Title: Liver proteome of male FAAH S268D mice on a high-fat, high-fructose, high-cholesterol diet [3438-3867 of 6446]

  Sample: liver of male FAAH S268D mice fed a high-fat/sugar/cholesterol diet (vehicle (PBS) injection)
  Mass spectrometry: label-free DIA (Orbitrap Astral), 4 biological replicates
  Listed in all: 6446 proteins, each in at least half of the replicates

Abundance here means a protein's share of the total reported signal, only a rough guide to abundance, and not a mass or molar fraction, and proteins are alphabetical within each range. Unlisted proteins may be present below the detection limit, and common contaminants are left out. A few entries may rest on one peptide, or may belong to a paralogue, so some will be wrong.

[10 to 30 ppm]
Symbol	Accession	Description
Acacb	E9Q4Z2	Acetyl-CoA carboxylase 2
Cggbp1	Q8BHG9	CGG triplet repeat-binding protein 1
Prpf4	Q9DAW6	U4/U6 small nuclear ribonucleoprotein Prp4
Psmg2	Q9EST4	Proteasome assembly chaperone 2
Rnase4	Q9JJH1	Ribonuclease 4
Rras2	P62071	Ras-related protein R-Ras2
Sdhaf4	Q8BTE0	Succinate dehydrogenase assembly factor 4, mitochondrial
Sppl2a	Q9JJF9	Signal peptide peptidase-like 2A

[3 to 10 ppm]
Gene	Protein id	Protein
2200002D01Rik	Q9D809	RIKEN cDNA 2200002D01 gene
Aamdc	Q8R0P4	Mth938 domain-containing protein
Aars2	Q14CH7	Alanine--tRNA ligase, mitochondrial
Acot3	Q9QYR7	Acyl-coenzyme A thioesterase 3
Acot9	Q9R0X4	Acyl-coenzyme A thioesterase 9, mitochondrial
Actr10	Q9QZB7	Actin-related protein 10
Adam10	O35598	Disintegrin and metalloproteinase domain-containing protein 10
Adipoq	Q60994	Adiponectin
Afap1l2	Q5DTU0	Actin filament-associated protein 1-like 2
Afg2a	Q3UMC0	ATPase family gene 2 protein homolog A
Agk	Q9ESW4	Acylglycerol kinase, mitochondrial
Ago1	Q8CJG1	Protein argonaute-1
Ahsa2	Q8N9S3	Activator of 90 kDa heat shock protein ATPase homolog 2
AI182371	A2AS37	Expressed sequence AI182371
Aif1	O70200	Allograft inflammatory factor 1
Alg2	Q9DBE8	Alpha-1,3/1,6-mannosyltransferase ALG2
Alkbh3	Q8K1E6	Alpha-ketoglutarate-dependent dioxygenase alkB homolog 3
Alkbh5	Q3TSG4	RNA demethylase ALKBH5
Alox5ap	P30355	Arachidonate 5-lipoxygenase-activating protein
Arfgap3	Q9D8S3	ADP-ribosylation factor GTPase-activating protein 3
Arfgef1	G3X9K3	Brefeldin A-inhibited guanine nucleotide-exchange protein 1
Arfgef2	A2A5R2	Brefeldin A-inhibited guanine nucleotide-exchange protein 2
Arglu1	Q3UL36	Arginine and glutamate-rich protein 1
Arih2	Q9Z1K6	E3 ubiquitin-protein ligase ARIH2
Arl1	P61211	ADP-ribosylation factor-like protein 1
Armh3	Q6PD19	Armadillo-like helical domain-containing protein 3
Arpin	Q9D0A3	Arpin
Atp6v0c	P63082	V-type proton ATPase 16 kDa proteolipid subunit c
Atxn7l3b	Q3UD01	Ataxin-7-like protein 3B
Bad	Q61337	Bcl2-associated agonist of cell death
Bag1	Q60739	BAG family molecular chaperone regulator 1
Baiap2l1	Q9DBJ3	BAR/IMD domain-containing adapter protein 2-like 1
Bcas2	Q9D287	Pre-mRNA-splicing factor SPF27
Bckdk	O55028	Branched-chain alpha-ketoacid dehydrogenase kinase
Bcl2l1	Q64373	Bcl-2-like protein 1
Bco2	Q99NF1	Carotenoid-cleaving dioxygenase, mitochondrial
Bcs1l	Q9CZP5	Mitochondrial chaperone BCS1
Bloc1s2	Q9CWG9	Biogenesis of lysosome-related organelles complex 1 subunit 2
Bnip3l	Q9Z2F7	BCL2/adenovirus E1B 19 kDa protein-interacting protein 3-like
Brk1	Q91VR8	Protein BRICK1
Bud31	Q6PGH1	Protein BUD31 homolog
C1rl	Q3UZ09	Complement C1r subcomponent-like protein
Cab39l	Q9DB16	Calcium-binding protein 39-like
Calcrl	Q9R1W5	Calcitonin gene-related peptide type 1 receptor
Cant1	Q8VCF1	Soluble calcium-activated nucleotidase 1
Cars2	Q8BYM8	Probable cysteine--tRNA ligase, mitochondrial
Ccdc134	Q8C7V8	Coiled-coil domain-containing protein 134
Ccdc178	Q8CDV0	Coiled-coil domain-containing protein 178
Ccdc43	Q9CR29	Coiled-coil domain-containing protein 43
Ccdc6	D3YZP9	Coiled-coil domain-containing protein 6
Cd302	Q9DCG2	CD302 antigen
Cd5l	Q9QWK4	CD5 antigen-like
Cd9	P40240	CD9 antigen
Cdc123	Q8CII2	Translation initiation factor eIF2 assembly protein
Cdc37l1	Q9CZP7	Hsp90 co-chaperone Cdc37-like 1
Cdc42bpa	Q3UU96	Serine/threonine-protein kinase MRCK alpha
Cdk11b	P24788	Cyclin-dependent kinase 11B
Cdk5	P49615	Cyclin-dependent kinase 5
Cds2	Q99L43	Phosphatidate cytidylyltransferase 2
Cebpb	P28033	CCAAT/enhancer-binding protein beta
Cert1	Q9EQG9	Ceramide transfer protein
Cgnl1	Q6AW69	Cingulin-like protein 1
Chid1	Q922Q9	Chitinase domain-containing protein 1
Chka	O54804	Choline kinase alpha
Chtop	Q9CY57	Chromatin target of PRMT1 protein
Cideb	O70303	Lipid transferase CIDEB
Cmtm4	Q8CJ61	CKLF-like MARVEL transmembrane domain-containing protein 4
Cnot3	Q8K0V4	CCR4-NOT transcription complex subunit 3
Cnrip1	Q5M8N0	CB1 cannabinoid receptor-interacting protein 1
Cog4	Q8R1U1	Conserved oligomeric Golgi complex subunit 4
Cog5	Q8C0L8	Conserved oligomeric Golgi complex subunit 5
Col4a1	P02463	Collagen alpha-1(IV) chain
Commd6	Q3V4B5	COMM domain-containing protein 6
Commd8	Q9CZG3	COMM domain-containing protein 8
Cox14	Q8BH51	Cytochrome c oxidase assembly protein COX14
Cox17	P56394	Cytochrome c oxidase copper chaperone
Cox6a1	P43024	Cytochrome c oxidase subunit 6A1, mitochondrial
Cpa1	Q7TPZ8	Carboxypeptidase A1
Cpb2	Q9JHH6	Carboxypeptidase B2
Cpn1	Q9JJN5	Carboxypeptidase N catalytic chain
Cpsf7	Q8BTV2	Cleavage and polyadenylation specificity factor subunit 7
Cryzl1	Q921W4	Quinone oxidoreductase-like protein 1
Csnk1d	Q9DC28	Casein kinase I isoform delta
Cst3	P21460	Cystatin-C
Cstf1	Q99LC2	Cleavage stimulation factor subunit 1
Ctbp2	P56546	C-terminal-binding protein 2
Ctrb1	Q9CR35	Chymotrypsinogen B
Cyb5r4	Q3TDX8	Cytochrome b5 reductase 4
Cyp2c68	K7N6C2	Cytochrome P450, family 2, subfamily c, polypeptide 68
Cyp4a12b	A2A974	Cytochrome P450 4A12B
Cyp4b1	Q64462	Cytochrome P450 4B1
Cyp51a1	Q8K0C4	Lanosterol 14-alpha demethylase
Dab2	P98078	Disabled homolog 2
Dctn4	Q8CBY8	Dynactin subunit 4
Dcun1d1	Q9QZ73	DCN1-like protein 1
Dda1	Q9D9Z5	DET1- and DDB1-associated protein 1
Ddx23	D3Z0M9	Probable ATP-dependent RNA helicase DDX23
Dennd4c	A6H8H2	DENN domain-containing protein 4C
Derl2	Q8BNI4	Derlin-2
Derpc	P0CG14	Decreased expression in renal and prostate cancer protein
Dguok	Q9QX60	Deoxyguanosine kinase, mitochondrial
Dhrs7l	A0A140LIS8	Dehydrogenase/reductase 7 like 1
Dhx29	Q6PGC1	ATP-dependent RNA helicase DHX29
Dhx30	Q99PU8	ATP-dependent RNA helicase DHX30
Dhx36	Q8VHK9	ATP-dependent DNA/RNA helicase DHX36
Dlg5	E9Q9R9	Disks large homolog 5
Dmd	P11531	Dystrophin
Dnajb2	Q9QYI5	DnaJ homolog subfamily B member 2
Dnajc2	P54103	DnaJ homolog subfamily C member 2
Dnase2	P56542	Deoxyribonuclease-2-alpha
Dnph1	Q80VJ3	5-hydroxymethyl-dUMP N-hydrolase
Dop1b	Q3UHQ6	Protein DOP1B
Dpagt1	P42867	UDP-N-acetylglucosamine--dolichyl-phosphate N-acetylglucosaminephosphotransferase
Dtnbp1	Q91WZ8	Dysbindin
Efr3a	Q8BG67	Protein EFR3 homolog A
Eipr1	Q8K0G5	EARP and GARP complex-interacting protein 1
Elmo3	Q8BYZ7	Engulfment and cell motility protein 3
Elmod2	Q8BGF6	ELMO domain-containing protein 2
Eloa	Q8CB77	Elongin-A
Elp1	Q7TT37	Elongator complex protein 1
Elp3	Q9CZX0	Elongator complex protein 3
Eml4	Q3UMY5	Echinoderm microtubule-associated protein-like 4
Eny2	Q9JIX0	Transcription and mRNA export factor ENY2
Epm2a	Q9WUA5	Laforin
Erbin	Q80TH2	Erbin
Ercc6	F8VPZ5	DNA excision repair protein ERCC-6
Esco1	Q69Z69	N-acetyltransferase ESCO1
Exoc3	Q6KAR6	Exocyst complex component 3
Exoc4	O35382	Exocyst complex component 4
Exoc8	Q6PGF7	Exocyst complex component 8
Exosc5	Q9CRA8	Exosome complex component RRP46
Exosc8	Q9D753	Exosome complex component RRP43
Fabp7	P51880	Fatty acid-binding protein, brain
Fadd	Q61160	FAS-associated death domain protein
Fam3c	Q91VU0	Protein FAM3C
Fam91a1	Q3UVG3	Protein FAM91A1
Fcsk	Q7TMC8	L-fucose kinase
Fes	P16879	Tyrosine-protein kinase Fes/Fps
Fgf1	P61148	Fibroblast growth factor 1
Fhip2a	Q8CDM8	FHF complex subunit HOOK interacting protein 2A
Fn3k	Q9ER35	Fructosamine-3-kinase
Foxk1	P42128	Forkhead box protein K1
Fpgs	P48760	Folylpolyglutamate synthase, mitochondrial
Fscn1	Q61553	Fascin
Fuom	Q8R2K1	Fucose mutarotase
Gbp7	Q91Z40	Guanylate-binding protein 7
Gde1	Q9JL56	Glycerophosphodiester phosphodiesterase 1
Gga2	Q6P5E6	ADP-ribosylation factor-binding protein GGA2
Glmp	Q9JHJ3	Glycosylated lysosomal membrane protein
Gmpr2	Q99L27	GMP reductase 2
Golga3	P55937	Golgin subfamily A member 3
Golga7	Q91W53	Golgin subfamily A member 7
Gpaa1	Q9WTK3	GPI-anchor transamidase component GPAA1
Gpc4	P51655	Glypican-4
Grb7	Q03160	Growth factor receptor-bound protein 7
Gucy2f	Q5SDA5	Retinal guanylyl cyclase 2
Guf1	Q8C3X4	Translation factor Guf1, mitochondrial
Gvin1	Q80SU7	Interferon-induced very large GTPase 1
H2-Ab1	P01921	H-2 class II histocompatibility antigen, A-D beta chain
H2bc26/H2bu2	Q8CGP0	Histone H2B type 3-B
Herpud1	Q9JJK5	Homocysteine-responsive endoplasmic reticulum-resident ubiquitin-like domain member 1 protein
Hexim1	Q8R409	Protein HEXIM1
Hfe	P70387	Hereditary hemochromatosis protein homolog
Hgsnat	Q3UDW8	Heparan-alpha-glucosaminide N-acetyltransferase
Hip1r	Q9JKY5	Huntingtin-interacting protein 1-related protein
Hmga1	P17095	High mobility group protein HMG-I/HMG-Y
Hmgn1	P18608	Non-histone chromosomal protein HMG-14
Hook1	Q8BIL5	Protein Hook homolog 1
Hs1bp3	Q3TC93	HCLS1-binding protein 3
Hspa1l	P16627	Heat shock 70 kDa protein 1-like
Idi1	P58044	Isopentenyl-diphosphate Delta-isomerase 1
Ifi204	P0DOV2	Interferon-activable protein 204
Ifi211	P0DOV1	Interferon-activable protein 211
Ifit2	Q64112	Interferon-induced protein with tetratricopeptide repeats 2
Igkv17-127	A0A075B5J9	Immunoglobulin kappa variable 17-127
Igkv5-48	P01642	Immunoglobulin kappa variable 5-48
Ikbkg	O88522	NF-kappa-B essential modulator
Ilkap	Q8R0F6	Integrin-linked kinase-associated serine/threonine phosphatase 2C
Inpp1	P49442	Inositol polyphosphate 1-phosphatase
Ireb2	Q811J3	Iron-responsive element-binding protein 2
Irf2bp2	E9Q1P8	Interferon regulatory factor 2-binding protein 2
Isyna1	Q9JHU9	Inositol-3-phosphate synthase 1
Itpr2	Q9Z329	Inositol 1,4,5-trisphosphate-gated calcium channel ITPR2
Ivns1abp	Q920Q8	Influenza virus NS1A-binding protein homolog
Iws1	Q8C1D8	Protein IWS1 homolog
Jagn1	Q5XKN4	Protein jagunal homolog 1
Jtb	O88824	Protein JTB
Kank1	E9Q238	KN motif and ankyrin repeat domains 1
Kank3	Q9Z1P7	KN motif and ankyrin repeat domain-containing protein 3
Kdsr	Q6GV12	3-ketodihydrosphingosine reductase
Kmt2b	O08550	Histone-lysine N-methyltransferase 2B
Ktn1	Q61595	Kinectin
Lamb2	Q61292	Laminin subunit beta-2
Lamc1	P02468	Laminin subunit gamma-1
Ldlrap1	Q8C142	Low density lipoprotein receptor adapter protein 1
Letmd1	Q924L1	LETM1 domain-containing protein 1
Lifr	P42703	Leukemia inhibitory factor receptor
Limd1	Q9QXD8	LIM domain-containing protein 1
Lims2	Q91XD2	LIM and senescent cell antigen-like-containing domain protein 2
Magi1	Q6RHR9	Membrane-associated guanylate kinase, WW and PDZ domain-containing protein 1
Magoh	P61327	Protein mago nashi homolog
Man1a2	P39098	Mannosyl-oligosaccharide 1,2-alpha-mannosidase IB
Manba	Q8K2I4	Beta-mannosidase
Map2k3	O09110	Dual specificity mitogen-activated protein kinase kinase 3
Map7d1	A2AJI0	MAP7 domain-containing protein 1
Mark3	Q03141	MAP/microtubule affinity-regulating kinase 3
Masp2	Q91WP0	Mannan-binding lectin serine protease 2
Mcur1	Q9CXD6	Mitochondrial calcium uniporter regulator 1
Meak7	Q8K0P3	MTOR-associated protein MEAK7
Mettl27	Q8BGM4	Methyltransferase like 27
Mfap1a/Mfap1b	C0HKD8	Microfibrillar-associated protein 1A
Mfn1	Q811U4	Mitofusin-1
Mgam	A0A571BF69	Sucrase-isomaltase, intestinal
Mgat2	Q921V5	Alpha-1,6-mannosyl-glycoprotein 2-beta-N-acetylglucosaminyltransferase
Mib1	Q80SY4	E3 ubiquitin-protein ligase MIB1
Mlx	O08609	Max-like protein X
Mob4	Q6PEB6	MOB-like protein phocein
Mon2	Q80TL7	Protein MON2 homolog
Mpdz	Q8VBX6	Multiple PDZ domain protein
Mrpl2	Q9D773	Large ribosomal subunit protein uL2m
Mrpl54	Q9CPW3	Large ribosomal subunit protein mL54
Mrps11	Q9DCA2	Small ribosomal subunit protein uS11m
Mrps18c	Q8R2L5	Small ribosomal subunit protein bS18m
Mrps24	Q9CQV5	Small ribosomal subunit protein uS3m
Msi2	Q920Q6	RNA-binding protein Musashi homolog 2
Myef2	Q8C854	Myelin expression factor 2
Naa25	Q8BWZ3	N-alpha-acetyltransferase 25, NatB auxiliary subunit
Nadk	P58058	NAD kinase
Nadsyn1	Q711T7	Glutamine-dependent NAD(+) synthetase
Nanp	Q9CPT3	N-acylneuraminate-9-phosphatase
Nat10	Q8K224	RNA cytidine acetyltransferase
Ndrg1	Q62433	Protein NDRG1
Ndrg3	Q9QYF9	Protein NDRG3
Nectin3	Q9JLB9	Nectin-3
Nek9	Q8K1R7	Serine/threonine-protein kinase Nek9
Neu1	O35657	Sialidase-1
Nipsnap2	O55126	Protein NipSnap homolog 2
Nmt2	O70311	Glycylpeptide N-tetradecanoyltransferase 2
Nt5c3b	Q3UFY7	7-methylguanosine phosphate-specific 5'-nucleotidase
Nt5dc3	Q3UHB1	5'-nucleotidase domain-containing protein 3
Nt5e	Q61503	5'-nucleotidase
Nubp1	Q9R060	Cytosolic Fe-S cluster assembly factor NUBP1
Nudt14	Q9D142	Uridine diphosphate glucose pyrophosphatase NUDT14
Nufip2	Q5F2E7	FMR1-interacting protein NUFIP2
Nup133	Q8R0G9	Nuclear pore complex protein Nup133
Nup160	Q9Z0W3	Nuclear pore complex protein Nup160
Nup35	Q8R4R6	Nucleoporin NUP35
Nxt2/Nxt1	Q3UNA4	NTF2-related export protein 2
Optn	Q8K3K8	Optineurin
Os9	Q8K2C7	Protein OS-9
Osbpl8	B9EJ86	Oxysterol-binding protein-related protein 8
Otulin	Q3UCV8	Ubiquitin thioesterase otulin
P18528	P18528	Ig heavy chain V region 6.96
Paf1	Q8K2T8	RNA polymerase II-associated factor 1 homolog
Pde2a	Q922S4	cGMP-dependent 3',5'-cyclic phosphodiesterase
Pdp2	Q504M2	[Pyruvate dehydrogenase [acetyl-transferring]]-phosphatase 2, mitochondrial
Pds5a	Q6A026	Sister chromatid cohesion protein PDS5 homolog A
Pemt	Q61907	Phosphatidylethanolamine N-methyltransferase
Pf4	Q9Z126	Platelet factor 4
Pgpep1	Q9ESW8	Pyroglutamyl-peptidase 1
Phldb2	Q8K1N2	Pleckstrin homology-like domain family B member 2
Pid1	Q3UBG2	PTB-containing, cubilin and LRP1-interacting protein
Plcb3	P51432	1-phosphatidylinositol 4,5-bisphosphate phosphodiesterase beta-3
Plekha5	E9Q6H8	Pleckstrin homology domain containing, family A member 5
Plekha6	Q7TQG1	Pleckstrin homology domain-containing family A member 6
Plekha7	Q3UIL6	Pleckstrin homology domain-containing family A member 7
Plekhf1	Q3TB82	Pleckstrin homology domain-containing family F member 1
Plxnb1	Q8CJH3	Plexin-B1
Pnkd	Q69ZP3	Probable thioesterase PNKD
Polr2a	P08775	DNA-directed RNA polymerase II subunit RPB1
Polr2c	P97760	DNA-directed RNA polymerase II subunit RPB3
Ppfibp1	Q8C8U0	Liprin-beta-1
Prkacb	P68181	cAMP-dependent protein kinase catalytic subunit beta
Prmt5	Q8CIG8	Protein arginine N-methyltransferase 5
Proz	Q9CQW3	Vitamin K-dependent protein Z
Prpf38b	Q80SY5	Pre-mRNA-splicing factor 38B
Prpf6	Q91YR7	Pre-mRNA-processing factor 6
Psmd10	Q9Z2X2	26S proteasome non-ATPase regulatory subunit 10
Ptpn23	Q6PB44	Tyrosine-protein phosphatase non-receptor type 23
Ptprk	P35822	Receptor-type tyrosine-protein phosphatase kappa
Ptrhd1	D3Z4S3	Putative peptidyl-tRNA hydrolase PTRHD1
Pum1	Q80U78	Pumilio homolog 1
Q91Z58	Q91Z58	Uncharacterized protein C6orf132 homolog
Qrsl1	Q9CZN8	Glutamyl-tRNA(Gln) amidotransferase subunit A, mitochondrial
Qsox1	Q8BND5	Sulfhydryl oxidase 1
Rab11fip1	Q9D620	Rab11 family-interacting protein 1
Rab3gap1	Q80UJ7	Rab3 GTPase-activating protein catalytic subunit
Rab3gap2	Q8BMG7	Rab3 GTPase-activating protein non-catalytic subunit
Rabgap1l	A6H6A9	Rab GTPase-activating protein 1-like
Raf1	Q99N57	RAF proto-oncogene serine/threonine-protein kinase
Ranbp3	Q9CT10	Ran-binding protein 3
Raph1	F2Z3U3	Ras association (RalGDS/AF-6) and pleckstrin homology domains 1
Rars2	Q3U186	Probable arginine--tRNA ligase, mitochondrial
Rbbp7	Q60973	Histone-binding protein RBBP7
Rbm10	Q99KG3	RNA-binding protein 10
Rbm15	Q0VBL3	RNA-binding protein 15
Rbm22	Q8BHS3	Pre-mRNA-splicing factor RBM22
Rcn2	Q8BP92	Reticulocalbin-2
Rcn3	Q8BH97	Reticulocalbin-3
Rel	P15307	Proto-oncogene c-Rel
Reps2	Q80XA6	RalBP1-associated Eps domain-containing protein 2
Rfk	Q8CFV9	Riboflavin kinase
Rilp	Q5ND29	Rab-interacting lysosomal protein
Rmnd1	Q8CI78	Required for meiotic nuclear division protein 1 homolog
Rnf123	Q5XPI3	E3 ubiquitin-protein ligase RNF123
Rnf126	Q91YL2	E3 ubiquitin-protein ligase RNF126
Rnf14	Q9JI90	E3 ubiquitin-protein ligase RNF14
Rnmt	Q9D0L8	mRNA cap guanine-N(7) methyltransferase
Rock2	P70336	Rho-associated protein kinase 2
Rpl37	Q9D823	Large ribosomal subunit protein eL37
Rwdd1	Q9CQK7	RWD domain-containing protein 1
Rwdd4	Q9CPR1	RWD domain-containing protein 4
S100a11	P50543	Protein S100-A11
S100a16	Q9D708	Protein S100-A16
Saa4	P31532	Serum amyloid A-4 protein
Sc5d	O88822	Lathosterol oxidase
Scyl1	Q9EQC5	N-terminal kinase-like protein
Scyl2	Q8CFE4	SCY1-like protein 2
Sdc4	O35988	Syndecan-4
Sec24b	Q80ZX0	SEC24 homolog B, COPII coat complex component
Selenot	P62342	Thioredoxin reductase-like selenoprotein T
Septin10	Q8C650	Septin-10
Septin4	P28661	Septin-4
Septin8	Q8CHH9	Septin-8
Serinc1	Q9QZI8	Serine incorporator 1
Sfxn3	Q91V61	Sideroflexin-3
Sgk2	Q9QZS5	Serine/threonine-protein kinase Sgk2
Sgpp1	Q9JI99	Sphingosine-1-phosphate phosphatase 1
Shc1	P98083	SHC-transforming protein 1
Sigirr	Q9JLZ8	Single Ig IL-1-related receptor
Sil1	Q9EPK6	Nucleotide exchange factor SIL1
Skic2	Q6NZR5	Superkiller complex protein 2
Skic3	F8VPK0	Superkiller complex protein 3
Slain2	Q8CI08	SLAIN motif-containing protein 2
Slc12a7	Q9WVL3	Solute carrier family 12 member 7
Slc30a9	Q5IRJ6	Proton-coupled zinc antiporter SLC30A9, mitochondrial
Slc35a3	Q8R1T4	UDP-N-acetylglucosamine transporter
Slc35b2	Q91ZN5	Adenosine 3'-phospho 5'-phosphosulfate transporter 1
Slc35d1	A2AKQ0	Nucleotide sugar transporter SLC35D1
Slc4a4	O88343	Electrogenic sodium bicarbonate cotransporter 1
Slc7a6os	Q7TPE5	Probable RNA polymerase II nuclear localization protein SLC7A6OS
Smad3	Q8BUN5	Mothers against decapentaplegic homolog 3
Smarcb1	Q9Z0H3	SWI/SNF-related matrix-associated actin-dependent regulator of chromatin subfamily B member 1
Smarcd2	Q99JR8	SWI/SNF-related matrix-associated actin-dependent regulator of chromatin subfamily D member 2
Smpdl3a	P70158	Cyclic GMP-AMP phosphodiesterase SMPDL3A
Spg7	Q3ULF4	Mitochondrial inner membrane m-AAA protease component paraplegin
Spns1	Q8R0G7	Protein spinster homolog 1
Srsf10	Q9R0U0	Serine/arginine-rich splicing factor 10
Strn3	Q9ERG2	Striatin-3
Stx18	Q8VDS8	Syntaxin-18
Stxbp2	Q64324	Syntaxin-binding protein 2
Sumf1	Q8R0F3	Formylglycine-generating enzyme
Supt5h	O55201	Transcription elongation factor SPT5
Susd2	Q9DBX3	Sushi domain-containing protein 2
Svil	Q8K4L3	Supervillin
Swi5	Q8K3D3	DNA repair protein SWI5 homolog
Sympk	Q80X82	Symplekin
Syne2	Q6ZWQ0	Nesprin-2
Synrg	Q5SV85	Synergin gamma
Tap1	P21958	Antigen peptide transporter 1
Tapbpl	Q8VD31	Tapasin-related protein
Tbc1d9b	Q5SVR0	TBC1 domain family member 9B
Tbcd	Q8BYA0	Tubulin-specific chaperone D
Tbrg1	Q3UB74	Transforming growth factor beta regulator 1
Tcea3	P23881	Transcription elongation factor A protein 3
Tcof1	O08784	Treacle protein
Tex2	Q6ZPJ0	Testis-expressed protein 2
Thbs1	P35441	Thrombospondin-1
Timm29	Q8BGX2	Mitochondrial import inner membrane translocase subunit Tim29
Timmdc1	Q8BUY5	Complex I assembly factor TIMMDC1, mitochondrial
Tmed1	Q3V009	Transmembrane emp24 domain-containing protein 1
Tmem38b	Q9DAV9	Trimeric intracellular cation channel type B
Tmem9	Q9CR23	Proton-transporting V-type ATPase complex assembly regulator TMEM9
Tnnt3	Q9QZ47	Troponin T, fast skeletal muscle
Tns3	Q5SSZ5	Tensin-3
Tprkb	Q8QZZ7	EKC/KEOPS complex subunit Tprkb
Tradd	Q3U0V2	Tumor necrosis factor receptor type 1-associated DEATH domain protein
Trafd1	Q3UDK1	TRAF-type zinc finger domain-containing protein 1
Trappc1	Q5NCF2	Trafficking protein particle complex subunit 1
Trappc11	B2RXC1	Trafficking protein particle complex subunit 11
Trappc12	Q8K2L8	Trafficking protein particle complex subunit 12
Trappc13	Q3TIR1	Trafficking protein particle complex subunit 13
Trappc5	Q9CQA1	Trafficking protein particle complex subunit 5
Trappc8	A0A286YCX6	Trafficking protein particle complex 8
Triap1	Q9D8Z2	TP53-regulated inhibitor of apoptosis 1
Trip11	E9Q512	Thyroid hormone receptor interactor 11
Trip4	Q9QXN3	Activating signal cointegrator 1
Trmt5	Q9D0C4	tRNA (guanine(37)-N(1))-methyltransferase
Trmu	Q9DAT5	Mitochondrial tRNA-specific 2-thiouridylase 1
Tsc2	Q61037	Tuberin
Ttc1	Q91Z38	Tetratricopeptide repeat protein 1
Tubb6	Q922F4	Tubulin beta-6 chain
Tusc2	Q9WVF8	Tumor suppressor candidate 2
Tut7	Q5BLK4	Terminal uridylyltransferase 7
Twf2	Q9Z0P5	Twinfilin-2
Txlng	Q8BHN1	Gamma-taxilin
Ubap1	Q8BH48	Ubiquitin-associated protein 1
Ubap2	Q91VX2	Ubiquitin-associated protein 2
Ubp1	Q811S7	Upstream-binding protein 1
Usp19	Q3UJD6	Ubiquitin carboxyl-terminal hydrolase 19
Usp39	Q3TIX9	Ubiquitin carboxyl-terminal hydrolase 39
Usp7	Q6A4J8	Ubiquitin carboxyl-terminal hydrolase 7
Vamp7	P70280	Vesicle-associated membrane protein 7
Vps13d	B1ART1	Vacuolar protein sorting 13D
Vps16	Q920Q4	Vacuolar protein sorting-associated protein 16 homolog
Vps18	Q8R307	Vacuolar protein sorting-associated protein 18 homolog
Vps4a	Q8VEJ9	Vacuolar protein sorting-associated protein 4A
Vrk1	Q80X41	Serine/threonine-protein kinase VRK1
Washc4	Q3UMB9	WASH complex subunit 4
Wdfy1	E9Q4P1	WD repeat and FYVE domain-containing protein 1
Wdr45b	Q9CR39	WD repeat domain phosphoinositide-interacting protein 3
Wdr48	Q8BH57	WD repeat-containing protein 48
Wdr81	Q5ND34	WD repeat-containing protein 81
Wdtc1	Q80ZK9	WD and tetratricopeptide repeats protein 1
Wrnip1	Q91XU0	ATPase WRNIP1
Yy1	Q00899	Transcriptional repressor protein YY1
Zbtb20	Q8K0L9	Zinc finger and BTB domain-containing protein 20
Zc3h11a	Q6NZF1	Zinc finger CCCH domain-containing protein 11A
Zfand1	Q8BFR6	AN1-type zinc finger protein 1
Znf622	Q91VY9	Cytoplasmic 60S subunit biogenesis factor ZNF622
Znrf2	Q71FD5	E3 ubiquitin-protein ligase ZNRF2
Zranb2	Q9R020	Zinc finger Ran-binding domain-containing protein 2